Caenorhabditis elegans leo-1 (RNA polymerase-associated protein LEO1)

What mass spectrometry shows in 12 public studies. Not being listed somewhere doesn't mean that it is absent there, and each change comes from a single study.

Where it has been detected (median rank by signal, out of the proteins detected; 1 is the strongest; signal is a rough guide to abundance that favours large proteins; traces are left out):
- gonad  no. 1600 of 2700 (1 study)
- L4 larva  no. 2600 of 6000 (1 study)
- whole organism  no. 2600 of 4800 (4 studies, 2100 to 2900)
- whole animal  no. 3000 of 5500 (2 studies, 3000 to 3100)
- whole body  no. 3200 of 5200 (4 studies, 1600 to 3400)

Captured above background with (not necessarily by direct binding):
- DAF-16::TurboID pull-down vs control line pull-down, wild-type background — streptavidin pull-downs of biotinylated proteins from whole Caenorhabditis elegans animals — quantified only in DAF-16 wild type (n=3)
- DAF-16::TurboID pull-down in daf-2(e1370) vs control line pull-down — streptavidin pull-downs of biotinylated proteins from whole Caenorhabditis elegans animals — quantified only in DAF-16 daf-2 (n=3)